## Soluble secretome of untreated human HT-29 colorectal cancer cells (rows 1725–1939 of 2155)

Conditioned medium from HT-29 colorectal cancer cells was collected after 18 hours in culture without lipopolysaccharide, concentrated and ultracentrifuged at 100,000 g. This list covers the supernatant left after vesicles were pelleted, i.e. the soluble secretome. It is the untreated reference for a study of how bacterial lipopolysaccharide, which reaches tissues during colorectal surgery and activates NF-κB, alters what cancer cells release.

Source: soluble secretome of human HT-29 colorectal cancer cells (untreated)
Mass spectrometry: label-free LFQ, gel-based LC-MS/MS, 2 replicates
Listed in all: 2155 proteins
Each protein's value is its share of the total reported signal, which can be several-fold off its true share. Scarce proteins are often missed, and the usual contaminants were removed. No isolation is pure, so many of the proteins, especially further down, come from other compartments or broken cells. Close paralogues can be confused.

1725. CHD4 [Q14839] — 13 ppm, detected in 1 of 2
1726. SMC4 [Q9NTJ3] — 13 ppm
1727. CHRAC1 [Q9NRG0] — 13 ppm, detected in 1 of 2
1728. PPM1G [O15355] — 13 ppm, detected in 1 of 2
1729. PDS5B [Q9NTI5] — 13 ppm, detected in 1 of 2
1730. RAD21/RAD21L1 [O60216] — 13 ppm, detected in 1 of 2
1731. USP10 [Q14694] — 13 ppm
1732. NOP10 [Q9NPE3] — 13 ppm, detected in 1 of 2
1733. SEC24A [O95486] — 13 ppm
1734. BCAS2 [O75934] — 13 ppm
1735. CLINT1 [Q14677] — 13 ppm, detected in 1 of 2
1736. UBA6 [A0AVT1] — 13 ppm
1737. ABCF2 [Q9UG63] — 13 ppm
1738. RPL27A [P46776] — 13 ppm, detected in 1 of 2
1739. MARCKSL1 [P49006] — 13 ppm
1740. SNX5 [Q9Y5X3] — 13 ppm, detected in 1 of 2
1741. ABHD11 [Q8NFV4] — 13 ppm, detected in 1 of 2
1742. PSMB9 [P28065] — 13 ppm, detected in 1 of 2
1743. UBE3A [Q05086] — 12 ppm
1744. ATP6V1E1/ATP6V1E2 [P36543] — 12 ppm, detected in 1 of 2
1745. RPL13A/RPL13AP3 [P40429] — 12 ppm, detected in 1 of 2
1746. NR2C2AP [Q86WQ0] — 12 ppm, detected in 1 of 2
1747. RP2 [O75695] — 12 ppm, detected in 1 of 2
1748. NMI [Q13287] — 12 ppm, detected in 1 of 2
1749. PTRHD1 [Q6GMV3] — 12 ppm, detected in 1 of 2
1750. CDK7/DCLK3 [P50613] — 12 ppm
1751. SWAP70 [Q9UH65] — 12 ppm, detected in 1 of 2
1752. LSM12 [Q3MHD2] — 12 ppm
1753. IRF3 [Q14653] — 12 ppm
1754. SSU72 [Q9NP77] — 12 ppm
1755. POR [P16435] — 12 ppm
1756. HK2 [P52789] — 12 ppm, detected in 1 of 2
1757. DHRS11 [Q6UWP2] — 12 ppm, detected in 1 of 2
1758. TRA2B [P62995] — 12 ppm, detected in 1 of 2
1759. LGALS8 [O00214] — 12 ppm, detected in 1 of 2
1760. RPL32 [P62910] — 12 ppm, detected in 1 of 2
1761. OVCA2 [Q8WZ82] — 12 ppm
1762. TCN1 [P20061] — 12 ppm
1763. LRPAP1 [P30533] — 11 ppm
1764. METAP1 [P53582] — 11 ppm, detected in 1 of 2
1765. RBM4/RBM4B [Q9BWF3] — 11 ppm
1766. OSTF1 [Q92882] — 11 ppm, detected in 1 of 2
1767. NAXD [Q8IW45] — 11 ppm
1768. PREPL [Q4J6C6] — 11 ppm, detected in 1 of 2
1769. TOM1L1 [O75674] — 11 ppm, detected in 1 of 2
1770. C1RL [Q9NZP8] — 11 ppm
1771. GET3 [O43681] — 11 ppm
1772. INTS13 [Q9NVM9] — 11 ppm
1773. SEMA3F [Q13275] — 11 ppm, detected in 1 of 2
1774. DNAJA2 [O60884] — 11 ppm, detected in 1 of 2
1775. UXS1 [Q8NBZ7] — 11 ppm, detected in 1 of 2
1776. PLAA [Q9Y263] — 11 ppm
1777. ACAA1 [P09110] — 11 ppm, detected in 1 of 2
1778. PAAF1 [Q9BRP4] — 11 ppm
1779. ANK3/ANK2/ANK1 [Q12955] — 11 ppm, detected in 1 of 2
1780. PCYT2 [Q99447] — 11 ppm, detected in 1 of 2
1781. GAA [P10253] — 11 ppm, detected in 1 of 2
1782. RAB35/RAB30/RAB37 [Q15286] — 11 ppm, detected in 1 of 2
1783. BID [P55957] — 11 ppm
1784. NOP2 [P46087] — 11 ppm, detected in 1 of 2
1785. NUDT2 [P50583] — 11 ppm, detected in 1 of 2
1786. HRAS [P01112] — 11 ppm, detected in 1 of 2
1787. PSMB10 [P40306] — 11 ppm, detected in 1 of 2
1788. GPX2 [P18283] — 11 ppm, detected in 1 of 2
1789. TGOLN2 [O43493] — 11 ppm
1790. ILKAP [Q9H0C8] — 11 ppm
1791. TTYH3 [Q9C0H2] — 11 ppm
1792. SPRING1 [Q9H741] — 11 ppm, detected in 1 of 2
1793. HTATIP2 [Q9BUP3] — 11 ppm, detected in 1 of 2
1794. TTC9C [Q8N5M4] — 11 ppm, detected in 1 of 2
1795. THOC2 [Q8NI27] — 11 ppm, detected in 1 of 2
1796. CLIP1 [P30622] — 10 ppm, detected in 1 of 2
1797. INF2 [Q27J81] — 10 ppm
1798. LMAN1 [P49257] — 10 ppm, detected in 1 of 2
1799. SMPDL3B [Q92485] — 10 ppm, detected in 1 of 2
1800. WDR45B [Q5MNZ6] — 10 ppm, detected in 1 of 2
1801. ETFA [P13804] — 10 ppm, detected in 1 of 2
1802. FNTA [P49354] — 10 ppm
1803. CNOT9 [Q92600] — 10 ppm, detected in 1 of 2
1804. BUD31 [P41223] — 10 ppm
1805. PRPF4 [O43172] — 10 ppm, detected in 1 of 2
1806. RANBP2/RGPD5/RGPD8/… [P49792] — 10 ppm, detected in 1 of 2
1807. CWF19L1 [Q69YN2] — 10 ppm, detected in 1 of 2
1808. BCAP31 [P51572] — 10 ppm, detected in 1 of 2
1809. PDS5A [Q29RF7] — 10 ppm
1810. GIPC1 [O14908] — 10 ppm, detected in 1 of 2
1811. S100A8 [P05109] — 9.9 ppm
1812. NSUN2 [Q08J23] — 9.9 ppm
1813. EIF2AK2 [P19525] — 9.9 ppm, detected in 1 of 2
1814. ZFR [Q96KR1] — 9.9 ppm, detected in 1 of 2
1815. TK1 [P04183] — 9.8 ppm, detected in 1 of 2
1816. PFKL [P17858] — 9.8 ppm, detected in 1 of 2
1817. SART3 [Q15020] — 9.7 ppm, detected in 1 of 2
1818. NIP7 [Q9Y221] — 9.6 ppm, detected in 1 of 2
1819. TRMT112 [Q9UI30] — 9.6 ppm, detected in 1 of 2
1820. DNAAF10 [Q96MX6] — 9.6 ppm, detected in 1 of 2
1821. ROCK1 [Q13464] — 9.6 ppm
1822. RACGAP1 [Q9H0H5] — 9.6 ppm
1823. SGSH [P51688] — 9.6 ppm, detected in 1 of 2
1824. LSM3 [P62310] — 9.5 ppm, detected in 1 of 2
1825. GATD3 [P0DPI2] — 9.5 ppm, detected in 1 of 2
1826. SPAG9/MAPK8IP3 [O60271] — 9.5 ppm, detected in 1 of 2
1827. ALDH7A1 [P49419] — 9.5 ppm, detected in 1 of 2
1828. HDAC1 [Q13547] — 9.5 ppm, detected in 1 of 2
1829. GTF2F1 [P35269] — 9.5 ppm, detected in 1 of 2
1830. FAM91A1/LINC00869 [Q658Y4] — 9.4 ppm, detected in 1 of 2
1831. EML3 [Q32P44] — 9.4 ppm
1832. ACSS2 [Q9NR19] — 9.4 ppm, detected in 1 of 2
1833. NT5C2 [P49902] — 9.4 ppm, detected in 1 of 2
1834. PTBP3 [O95758] — 9.3 ppm, detected in 1 of 2
1835. PYCR3 [Q53H96] — 9.2 ppm, detected in 1 of 2
1836. ZNF207 [O43670] — 9.2 ppm, detected in 1 of 2
1837. CANX/CLGN [P27824] — 9.2 ppm, detected in 1 of 2
1838. NHLRC2 [Q8NBF2] — 9.2 ppm
1839. DHFR/DHFR2 [P00374] — 9.2 ppm, detected in 1 of 2
1840. SEC24D [O94855] — 9.1 ppm, detected in 1 of 2
1841. NSF [P46459] — 9.1 ppm, detected in 1 of 2
1842. SMAP1 [Q8IYB5] — 9.1 ppm, detected in 1 of 2
1843. SHH [Q15465] — 9.1 ppm, detected in 1 of 2
1844. IPO4 [Q8TEX9] — 9 ppm, detected in 1 of 2
1845. GCA [P28676] — 9 ppm, detected in 1 of 2
1846. LAMTOR5 [O43504] — 9 ppm, detected in 1 of 2
1847. ARFGAP2 [Q8N6H7] — 9 ppm
1848. DDX21/DDX50 [Q9NR30] — 9 ppm, detected in 1 of 2
1849. ASPH [Q12797] — 9 ppm, detected in 1 of 2
1850. CCN1 [O00622] — 8.9 ppm, detected in 1 of 2
1851. NCSTN [Q92542] — 8.9 ppm, detected in 1 of 2
1852. HNRNPLL [Q8WVV9] — 8.9 ppm, detected in 1 of 2
1853. KIFBP [Q96EK5] — 8.9 ppm
1854. CARMIL1 [Q5VZK9] — 8.8 ppm, detected in 1 of 2
1855. DDX39A [O00148] — 8.8 ppm, detected in 1 of 2
1856. GALNT10/GALNTL6 [Q86SR1] — 8.8 ppm, detected in 1 of 2
1857. FCGRT [P55899] — 8.8 ppm, detected in 1 of 2
1858. CCDC6 [Q16204] — 8.8 ppm, detected in 1 of 2
1859. TCOF1 [Q13428] — 8.8 ppm, detected in 1 of 2
1860. DEK [P35659] — 8.8 ppm, detected in 1 of 2
1861. STX3 [Q13277] — 8.7 ppm, detected in 1 of 2
1862. CSNK1G3 [Q9Y6M4] — 8.6 ppm, detected in 1 of 2
1863. STAT3 [P40763] — 8.6 ppm
1864. AP3D1 [O14617] — 8.6 ppm, detected in 1 of 2
1865. ARHGAP12 [Q8IWW6] — 8.5 ppm, detected in 1 of 2
1866. UBA5 [Q9GZZ9] — 8.5 ppm, detected in 1 of 2
1867. ASAP2 [O43150] — 8.5 ppm, detected in 1 of 2
1868. THOC6 [Q86W42] — 8.5 ppm, detected in 1 of 2
1869. SMYD5 [Q6GMV2] — 8.5 ppm, detected in 1 of 2
1870. FGF9 [P31371] — 8.4 ppm, detected in 1 of 2
1871. PDCD4 [Q53EL6] — 8.4 ppm
1872. NUDT16L1 [Q9BRJ7] — 8.4 ppm
1873. RABGGTB [P53611] — 8.4 ppm, detected in 1 of 2
1874. IMPDH1 [P20839] — 8.3 ppm, detected in 1 of 2
1875. SCFD1 [Q8WVM8] — 8.3 ppm, detected in 1 of 2
1876. PKP3 [Q9Y446] — 8.3 ppm
1877. RBBP9 [O75884] — 8.3 ppm, detected in 1 of 2
1878. AMOT [Q4VCS5] — 8.2 ppm, detected in 1 of 2
1879. GORASP2 [Q9H8Y8] — 8.2 ppm, detected in 1 of 2
1880. UBR1 [Q8IWV7] — 8.2 ppm, detected in 1 of 2
1881. PRKCI [P41743] — 8.2 ppm
1882. CSNK2B [P67870] — 8.2 ppm, detected in 1 of 2
1883. FNBP1L [Q5T0N5] — 8.1 ppm, detected in 1 of 2
1884. POLR2C [P19387] — 8.1 ppm, detected in 1 of 2
1885. ATP6V1D [Q9Y5K8] — 8.1 ppm, detected in 1 of 2
1886. CCAR1 [Q8IX12] — 8.1 ppm, detected in 1 of 2
1887. RPS24 [P62847] — 8.1 ppm, detected in 1 of 2
1888. FARSA [Q9Y285] — 8.1 ppm, detected in 1 of 2
1889. PRTFDC1 [Q9NRG1] — 8 ppm, detected in 1 of 2
1890. ITGA1 [P56199] — 8 ppm
1891. FAM20B [O75063] — 8 ppm, detected in 1 of 2
1892. SKIC8 [Q9GZS3] — 8 ppm, detected in 1 of 2
1893. DHX36 [Q9H2U1] — 8 ppm
1894. FERMT1 [Q9BQL6] — 8 ppm
1895. NELFB [Q8WX92] — 8 ppm
1896. SUCLG2 [Q96I99] — 7.9 ppm, detected in 1 of 2
1897. EXOSC6 [Q5RKV6] — 7.9 ppm, detected in 1 of 2
1898. AGR3 [Q8TD06] — 7.9 ppm, detected in 1 of 2
1899. TNKS1BP1 [Q9C0C2] — 7.9 ppm
1900. ARMC10 [Q8N2F6] — 7.9 ppm, detected in 1 of 2
1901. RTCB [Q9Y3I0] — 7.8 ppm, detected in 1 of 2
1902. ACVR1B/ACVR1C [P36896] — 7.8 ppm, detected in 1 of 2
1903. WDR43 [Q15061] — 7.8 ppm, detected in 1 of 2
1904. ABCE1 [P61221] — 7.8 ppm, detected in 1 of 2
1905. TP53BP1 [Q12888] — 7.8 ppm, detected in 1 of 2
1906. SEC14L2 [O76054] — 7.7 ppm, detected in 1 of 2
1907. GIPC2 [Q8TF65] — 7.7 ppm, detected in 1 of 2
1908. NDRG2 [Q9UN36] — 7.7 ppm, detected in 1 of 2
1909. CFAP20 [Q9Y6A4] — 7.7 ppm, detected in 1 of 2
1910. BRCC3 [P46736] — 7.6 ppm, detected in 1 of 2
1911. CELF1/CELF2 [Q92879] — 7.6 ppm, detected in 1 of 2
1912. RBM26 [Q5T8P6] — 7.6 ppm, detected in 1 of 2
1913. IFI35 [P80217] — 7.6 ppm, detected in 1 of 2
1914. NUP214 [P35658] — 7.5 ppm, detected in 1 of 2
1915. AIDA [Q96BJ3] — 7.5 ppm
1916. DNAJC10 [Q8IXB1] — 7.5 ppm
1917. RAB5B [P61020] — 7.4 ppm, detected in 1 of 2
1918. IL6ST [P40189] — 7.4 ppm, detected in 1 of 2
1919. ZPR1 [O75312] — 7.4 ppm, detected in 1 of 2
1920. EXOSC9 [Q06265] — 7.4 ppm, detected in 1 of 2
1921. SULT2B1 [O00204] — 7.4 ppm, detected in 1 of 2
1922. PPP4R3A [Q6IN85] — 7.4 ppm
1923. PFKM [P08237] — 7.3 ppm, detected in 1 of 2
1924. PPT2 [Q9UMR5] — 7.3 ppm, detected in 1 of 2
1925. PTPRJ [Q12913] — 7.3 ppm
1926. IGBP1 [P78318] — 7.3 ppm, detected in 1 of 2
1927. DCTN1 [Q14203] — 7.3 ppm, detected in 1 of 2
1928. ACSS1 [Q9NUB1] — 7.3 ppm, detected in 1 of 2
1929. GYG1 [P46976] — 7.3 ppm, detected in 1 of 2
1930. IDH2 [P48735] — 7.2 ppm, detected in 1 of 2
1931. CAST [P20810] — 7.2 ppm, detected in 1 of 2
1932. SEH1L [Q96EE3] — 7.2 ppm, detected in 1 of 2
1933. SEC24B [O95487] — 7.2 ppm, detected in 1 of 2
1934. QTRT1 [Q9BXR0] — 7.2 ppm, detected in 1 of 2
1935. CSTF3 [Q12996] — 7.1 ppm, detected in 1 of 2
1936. VPS37B [Q9H9H4] — 7 ppm, detected in 1 of 2
1937. EPHX1 [P07099] — 6.9 ppm, detected in 1 of 2
1938. ITCH [Q96J02] — 6.9 ppm
1939. WDR55 [Q9H6Y2] — 6.8 ppm, detected in 1 of 2